Metabolites of aging red blood cell cohorts in Prdx2 knockout mice, 20 versus 8 days after biotin labelling

Mice lacking peroxiredoxin 2, a thiol peroxidase that removes hydrogen peroxide in red blood cells, received a single intravenous dose of biotin that tags every circulating red cell. The tagged cells form a cohort that ages in the circulation, and they were pulled out with streptavidin beads 8 or 20 days later for metabolite profiling. Mouse red cells live about 50 days, so the day-20 cohort is older than the day-8 cohort.

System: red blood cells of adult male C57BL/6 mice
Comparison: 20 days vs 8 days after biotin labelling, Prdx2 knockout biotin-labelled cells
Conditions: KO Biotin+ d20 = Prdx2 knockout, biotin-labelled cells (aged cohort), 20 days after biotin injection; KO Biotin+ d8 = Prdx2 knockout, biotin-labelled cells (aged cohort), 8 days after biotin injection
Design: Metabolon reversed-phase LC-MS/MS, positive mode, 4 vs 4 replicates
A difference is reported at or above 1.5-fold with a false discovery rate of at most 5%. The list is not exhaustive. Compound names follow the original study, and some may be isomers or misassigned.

Of 40 compounds tested, none was higher and 12 lower in “KO Biotin+ d20” than in “KO Biotin+ d8”.

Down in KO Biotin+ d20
Metabolite	Factor	Replicates agreeing
Deoxycarnitine	4.2x	4/4
Pantothenic acid	3.3x	4/4
Spermidine	2.5x	4/4
Choline	2.4x	4/4
CAR 8:0	2x	4/4
Lysine	1.9x	4/4
Ergothioneine	1.9x	4/4
CAR 2:0	1.6x	4/4
Carnitine	1.6x	4/4
gamma-Glutamylleucine	1.6x	4/4
5'-Methylthioadenosine	1.5x	4/4
Pyroglutamic acid	1.5x	4/4

Carnitine, its acyl esters, ergothioneine, spermidine and pantothenate are lower in the older cohort. Mice sampled at day 8 had also been bled one day after labelling to boost red cell production, a step not taken at day 20, which may affect this comparison.